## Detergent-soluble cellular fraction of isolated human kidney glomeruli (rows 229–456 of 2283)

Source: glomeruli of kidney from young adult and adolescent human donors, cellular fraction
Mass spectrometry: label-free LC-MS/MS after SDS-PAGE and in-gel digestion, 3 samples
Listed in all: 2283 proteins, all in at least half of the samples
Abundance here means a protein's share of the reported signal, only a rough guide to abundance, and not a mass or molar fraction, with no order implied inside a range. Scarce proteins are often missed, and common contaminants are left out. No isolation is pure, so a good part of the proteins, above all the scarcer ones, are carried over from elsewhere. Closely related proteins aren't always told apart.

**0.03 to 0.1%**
A0A087WUC6 – Signal peptidase complex subunit 2
A0A0A0MTS2 – glucose-6-phosphate isomerase
ACAA1 – 3-ketoacyl-CoA thiolase, peroxisomal [P09110]
ACADSB – Short/branched chain specific acyl-CoA dehydrogenase, mitochondrial [P45954]
ACE – Angiotensin-converting enzyme [P12821]
ACTN1 – Alpha-actinin-1 [P12814]
ACTR3 – Actin-related protein 3 [P61158]
ADAM10 – Disintegrin and metalloproteinase domain-containing protein 10 [O14672]
AFG3L2 – Mitochondrial inner membrane m-AAA protease component AFG3L2 [Q9Y4W6]
AGK – Acylglycerol kinase, mitochondrial [E9PC15]
AGMAT – Guanidino acid hydrolase, mitochondrial [Q9BSE5]
AGRN – Agrin [O00468]
AHCY – Adenosylhomocysteinase [P23526]
AK2 – Adenylate kinase 2, mitochondrial [P54819]
AK3 – GTP:AMP phosphotransferase AK3, mitochondrial [Q9UIJ7]
AKR1A1 – Aldo-keto reductase family 1 member A1 [P14550]
ALDH1B1 – Aldehyde dehydrogenase X, mitochondrial [P30837]
ALDH1L1 – Cytosolic 10-formyltetrahydrofolate dehydrogenase [O75891]
ALDH9A1 – cDNA FLJ55534, highly similar to 4-trimethylaminobutyraldehyde dehydrogenase [B4DE91]
ANXA5 – Annexin A5 [P08758]
AOC3 – Amine oxidase [copper-containing] 3 [Q16853]
AP2A1 – AP-2 complex subunit alpha-1 [O95782]
AP2B1 – AP complex subunit beta [A8K916]
APOA1 – Apolipoprotein A-I [P02647]
APOD – apolipoprotein D [C9JF17]
APOO – MICOS complex subunit MIC26 [Q9BUR5]
AQP1 – cDNA FLJ51915, highly similar to Aquaporin-1 [B4DNW4]
ARF3 – ADP-ribosylation factor 3 [P61204]
ARF4 – ADP-ribosylation factor 4 [P18085]
ARL6IP5 – PRA1 family protein [B3KQB4]
ARPC3 – Actin-related protein 2/3 complex subunit 3 [O15145]
ATL3 – Atlastin-3 [Q6DD88]
ATP5F1D – ATP synthase F(1) complex subunit delta, mitochondrial [P30049]
ATP5ME – ATP synthase F(0) complex subunit e, mitochondrial [P56385]
ATP6 – ATP synthase subunit A [A8JLH9]
ATP6V1A – V-type proton ATPase catalytic subunit A [P38606]
ATP6V1B2 – V-type proton ATPase subunit B, brain isoform [P21281]
BDH1 – D-beta-hydroxybutyrate dehydrogenase, mitochondrial [Q02338]
BDH2 – Dehydrogenase/reductase SDR family member 6 [Q9BUT1]
BLOC1S5-TXNDC5 – TXNDC5 protein [Q86UY0]
C11orf54 – Ester hydrolase C11orf54 [Q9H0W9]
C9JIZ6 – Prosaposin
CA12 – Carbonic anhydrase 12 [O43570]
CA2 – Carbonic anhydrase 2 [P00918]
CALB1 – Calbindin [P05937]
CALM2 – cDNA, FLJ96792, highly similar to Homo sapiens calmodulin 2 (phosphorylase kinase, delta) (CALM2), mRNA [B2RDW0]
CBR1 – Carbonyl reductase [NADPH] 1 [P16152]
CCT3 – T-complex protein 1 subunit gamma [B3KX11]
CD34 – Hematopoietic progenitor cell antigen CD34 [P28906]
CD47 – Leukocyte surface antigen CD47 [Q08722]
CD59 – CD59 glycoprotein [P13987]
CDH16 – Cadherin-16 [O75309]
CFL1 – Cofilin-1 [E9PK25]
CISD1 – CDGSH iron-sulfur domain-containing protein 1 [Q9NZ45]
CMBL – Carboxymethylenebutenolidase homolog [Q96DG6]
COL12A1 – Collagen alpha-1(XII) chain [Q99715]
COL6A3 – Collagen alpha-3(VI) chain [P12111]
COMT – Catechol O-methyltransferase [P21964]
COX5B – Cytochrome c oxidase subunit 5B, mitochondrial [P10606]
COX6B1 – Cytochrome c oxidase subunit 6B1 [P14854]
COX7A2 – Cytochrome c oxidase subunit 7A2, mitochondrial [P14406]
CPT2 – Carnitine O-palmitoyltransferase 2, mitochondrial [P23786]
CTNNB1 – Catenin beta-1 [P35222]
CTNND1 – Catenin delta-1 [C9JZR2]
CTSB – Cathepsin B [P07858]
CYCS – cytochrome c [C9JFR7]
DDC – dopa decarboxylase (aromatic L-amino acid decarboxylase) [Q53Y41]
DLAT – Dihydrolipoyllysine-residue acetyltransferase component of pyruvate dehydrogenase complex, mitochondrial [P10515]
DPEP1 – dipeptidase [Q6I9V1]
DPYSL2 – Dihydropyrimidinase-related protein 2 [Q16555]
DYNC1H1 – Cytoplasmic dynein 1 heavy chain 1 [Q14204]
E9PR44 – Alpha-crystallin B chain
ECI1 – Enoyl-CoA delta isomerase 1, mitochondrial [P42126]
EEF1A1 – elongation factor 1-alpha [Q53HQ7]
EEF2 – Elongation factor 2 [P13639]
ENDOD1 – Endonuclease domain-containing 1 protein [O94919]
ENG – Endoglin [P17813]
ERAP1 – Endoplasmic reticulum aminopeptidase 1 [Q9NZ08]
ERLIN2 – Erlin-2 [O94905]
ERMP1 – Endoplasmic reticulum metallopeptidase 1 [Q7Z2K6]
ESYT1 – Extended synaptotagmin-1 [Q9BSJ8]
ETFA – Electron transfer flavoprotein subunit alpha, mitochondrial [P13804]
ETFB – Electron transfer flavoprotein subunit beta [P38117]
ETFDH – Electron transfer flavoprotein ubiquinone oxidoreductase [Q547S8]
FABP1 – Fabp1 protein [Q05CP7]
FLNB – filamin B, beta (actin binding protein 278), isoform CRA_a [A0A024R321]
FLOT2 – Flotillin-2 [Q14254]
FMO1 – Flavin-containing monooxygenase [B2RCG5]
FN1 – fibronectin 1, isoform CRA_n [A0A024R462]
FTCD – Formimidoyltransferase-cyclodeaminase [O95954]
FTL – Ferritin light chain [P02792]
GDI2 – Rab GDP dissociation inhibitor [B4DLV7]
GGT5 – Glutathione hydrolase 5 proenzyme [P36269]
GLG1 – Golgi apparatus protein 1 [Q92896]
GLS – Glutaminase kidney isoform, mitochondrial [O94925]
GNA13 – Guanine nucleotide-binding protein subunit alpha-13 [Q14344]
GPD1 – Glycerol-3-phosphate dehydrogenase [NAD(+)], cytoplasmic [P21695]
GPD2 – Glycerol-3-phosphate dehydrogenase, mitochondrial [P43304]
GRHPR – Glyoxylate reductase/hydroxypyruvate reductase [Q9UBQ7]
GSTK1 – Glutathione S-transferase kappa 1 [Q9Y2Q3]
H2AZ2 – Histone H2A.V [Q71UI9]
H3-3A – Histone H3.3 [P84243]
HIBADH – 3-hydroxyisobutyrate dehydrogenase, mitochondrial [P31937]
HIBCH – 3-hydroxyisobutyryl-CoA hydrolase, mitochondrial [Q6NVY1]
HIST1H1E – Histone cluster 1, H1e [Q4VB24]
HLA-DPA1 – HLA class II histocompatibility antigen, DP alpha 1 chain [P20036]
HMGCL – Hydroxymethylglutaryl-CoA lyase, mitochondrial [P35914]
HMGCS2 – Hydroxymethylglutaryl-CoA synthase, mitochondrial [P54868]
HSD17B10 – 3-hydroxyacyl-CoA dehydrogenase type-2 [Q99714]
HSP90AA1 – Heat shock protein HSP 90-alpha [P07900]
HSPE1 – 10 kDa heat shock protein, mitochondrial [P61604]
IARS2 – Isoleucine--tRNA ligase, mitochondrial [Q9NSE4]
IDH1 – Isocitrate dehydrogenase [NADP] cytoplasmic [O75874]
IDH3A – Isocitrate dehydrogenase [B4DJB4]
IGHM – Uncharacterized protein DKFZp686I15196 [Q6N096]
ITGA2 – Integrin alpha-2 [P17301]
ITGA6 – Integrin alpha-6 [P23229]
ITGB3 – Integrin beta-3 [P05106]
IVD – Isovaleryl-CoA dehydrogenase, mitochondrial [P26440]
KHK – Ketohexokinase [P50053]
KIRREL1 – Kin of IRRE-like protein 1 [Q96J84]
KRT19 – Keratin, type I cytoskeletal 19 [P08727]
KRT8 – Keratin, type II cytoskeletal 8 [P05787]
LAP3 – Cytosol aminopeptidase [P28838]
LEMD2 – LEM domain-containing protein 2 [Q8NC56]
LETM1 – Mitochondrial proton/calcium exchanger protein [O95202]
LMAN2 – cDNA FLJ75774, highly similar to Homo sapiens lectin, mannose-binding 2 (LMAN2), mRNA [A8K7T4]
LMNB2 – Lamin-B2 [Q03252]
LYZ – Lysozyme C [P61626]
MDH1 – Malate dehydrogenase, cytoplasmic [P40925]
MFGE8 – Lactadherin [Q08431]
MGAM – Maltase-glucoamylase [O43451]
MPC2 – Mitochondrial pyruvate carrier [Q5R3B4]
MRC2 – C-type mannose receptor 2 [Q9UBG0]
MTCH2 – Mitochondrial carrier homolog 2 [Q9Y6C9]
MYL12B – Myosin regulatory light chain 12B [O14950]
MYL6 – Myosin light polypeptide 6 [B7Z6Z4]
MYO1C – Unconventional myosin-Ic [O00159]
NAPA – Alpha-soluble NSF attachment protein [P54920]
NAT8 – N-acetyltransferase 8 [Q9UHE5]
NCLN – Nicalin [B2RA56]
NDUFA11 – NADH dehydrogenase [ubiquinone] 1 alpha subcomplex subunit 11 [Q86Y39]
NDUFA12 – NADH dehydrogenase [ubiquinone] 1 alpha subcomplex subunit 12 [Q9UI09]
NDUFA8 – NADH dehydrogenase [ubiquinone] 1 alpha subcomplex subunit 8 [P51970]
NDUFB9 – NADH dehydrogenase [ubiquinone] 1 beta subcomplex subunit 9 [Q9Y6M9]
NDUFC2 – NADH dehydrogenase [ubiquinone] 1 subunit C2 [O95298]
NDUFS5 – NADH dehydrogenase [ubiquinone] iron-sulfur protein 5 [O43920]
NDUFS7 – NADH dehydrogenase [ubiquinone] iron-sulfur protein 7, mitochondrial [O75251]
NDUFS8 – NADH dehydrogenase [ubiquinone] iron-sulfur protein 8, mitochondrial [O00217]
NDUFV2 – NADH dehydrogenase (ubiquinone) flavoprotein 2, 24kDa [Q6IPW4]
NHERF1 – Na(+)/H(+) exchange regulatory cofactor NHE-RF1 [O14745]
NHERF2 – Na(+)/H(+) exchange regulatory cofactor NHE-RF2 [Q15599]
NID1 – Nidogen-1 [P14543]
NIPSNAP1 – Protein NipSnap homolog 1 [Q9BPW8]
NIPSNAP3A – Protein NipSnap homolog 3A [Q9UFN0]
NME1-NME2 – Nucleoside diphosphate kinase [Q32Q12]
NOMO2 – BOS complex subunit NOMO2 [Q5JPE7]
OCIAD2 – OCIA domain-containing protein 2 [Q56VL3]
OPA1 – mitochondrial dynamin-like 120 kDa protein [E5KLM1]
PARK7 – Parkinson disease protein 7 [Q99497]
PCCB – Propionyl-CoA carboxylase beta chain, mitochondrial [P05166]
PDGFRB – Platelet-derived growth factor receptor beta [P09619]
PDHA1 – Pyruvate dehydrogenase E1 component subunit alpha, somatic form, mitochondrial [P08559]
PDHB – Pyruvate dehydrogenase E1 component subunit beta, mitochondrial [P11177]
PDZK1 – Na(+)/H(+) exchange regulatory cofactor NHE-RF3 [Q5T2W1]
PFN1 – Profilin-1 [P07737]
PGAM1 – Phosphoglycerate mutase 1 [P18669]
PGRMC1 – Membrane-associated progesterone receptor component 1 [O00264]
PGRMC2 – Membrane-associated progesterone receptor component 2 [O15173]
PLXNB2 – Plexin-B2 [O15031]
PPA2 – Inorganic pyrophosphatase 2, mitochondrial [Q9H2U2]
PRDX2 – cDNA FLJ60461, highly similar to Peroxiredoxin-2 [B4DF70]
PRDX5 – Peroxiredoxin-5, mitochondrial [P30044]
PRDX6 – Peroxiredoxin-6 [P30041]
PRKDC – DNA-dependent protein kinase catalytic subunit [P78527]
PRXL2A – Peroxiredoxin-like 2A [Q9BRX8]
RAB11B – Ras-related protein Rab-11B [Q15907]
RAB2A – Ras-related protein Rab-2A [P61019]
RAB5C – Ras-related protein Rab-5C [P51148]
RAB7A – Ras-related protein Rab-7a [P51149]
RDH11 – Retinol dehydrogenase 11 [Q8TC12]
REEP5 – receptor expression-enhancing protein [B2R6C4]
RHOA – Transforming protein RhoA [P61586]
RIDA – 2-iminobutanoate/2-iminopropanoate deaminase [P52758]
RTN3 – Reticulon-3 [O95197]
SACM1L – Phosphatidylinositol-3-phosphatase SAC1 [Q9NTJ5]
SAMM50 – Sorting and assembly machinery component 50 homolog [Q9Y512]
SDHC – SdhC protein [Q6IAQ2]
SEC61A1 – Protein transport protein Sec61 subunit alpha isoform 1 [B4DR61]
SEL1L – Protein sel-1 homolog 1 [Q9UBV2]
SELENBP1 – Methanethiol oxidase [Q13228]
SERPINA1 – Alpha-1-antitrypsin [P01009]
SERPINH1 – Serpin H1 [P50454]
SFXN2 – Sideroflexin-2 [Q96NB2]
SFXN3 – Sideroflexin [A0A1P0AYU5]
SHMT1 – Serine hydroxymethyltransferase [Q53ET7]
SLC25A10 – Mitochondrial dicarboxylate carrier [Q9UBX3]
SLC25A12 – cDNA FLJ12766 fis, clone NT2RP2001520, highly similar to Calcium-binding mitochondrial carrier protein Aralar1 [B3KMV8]
SLC25A20 – Mitochondrial carnitine/acylcarnitine carrier protein [O43772]
SLC44A1 – Choline transporter-like protein 1 [Q8WWI5]
SSR4 – Translocon-associated protein subunit delta [P51571]
STOML2 – Stomatin-like protein 2, mitochondrial [Q9UJZ1]
STT3A – Dolichyl-diphosphooligosaccharide--protein glycosyltransferase subunit STT3A [P46977]
SUCLG1 – Succinate--CoA ligase [ADP/GDP-forming] subunit alpha, mitochondrial [P53597]
SURF4 – Surfeit locus protein 4 [O15260]
SYNGR2 – Synaptogyrin-2 [O43760]
SYPL1 – Synaptophysin-like protein 1 [C9JYN0]
TECR – cDNA FLJ10554 fis, clone NT2RP2002385, highly similar to Synaptic glycoprotein SC2 [B3KM97]
TKFC – Triokinase/FMN cyclase [Q3LXA3]
TMED7 – Transmembrane emp24 domain-containing protein 7 [Q9Y3B3]
TMED9 – cDNA, FLJ93804, highly similar to Homo sapiens gp25L2 protein (HSGP25L2G), mRNA [B2R8A2]
TMEM205 – Transmembrane protein 205 [Q6UW68]
TMEM43 – Transmembrane protein 43 [Q9BTV4]
TMT1A – methyltransferase-like protein 7A [F8VQX6]
TMX4 – Thioredoxin-related transmembrane protein 4 [Q9H1E5]
TOR1AIP1 – Torsin-1A-interacting protein 1 [Q5JTV8]
TPP1 – cDNA FLJ58558, highly similar to Tripeptidyl-peptidase 1 [B4E0C7]
TUFM – Elongation factor Tu, mitochondrial [P49411]
UBA1 – Ubiquitin-like modifier-activating enzyme 1 [P22314]
UGGT1 – UDP-glucose:glycoprotein glucosyltransferase 1 [Q9NYU2]
UGT2A3 – UDP-glucuronosyltransferase 2A3 [Q6UWM9]
UMOD – Uromodulin [P07911]
UQCR10 – Cytochrome b-c1 complex subunit 9 [Q9UDW1]
UQCRQ – Cytochrome b-c1 complex subunit 8 [O14949]
VAT1 – Synaptic vesicle membrane protein VAT-1 homolog [Q99536]
VDAC3 – Non-selective voltage-gated ion channel VDAC3 [Q9Y277]
YWHAB – 14-3-3 protein beta/alpha [P31946]
YWHAZ – 14-3-3 protein zeta/delta [P63104]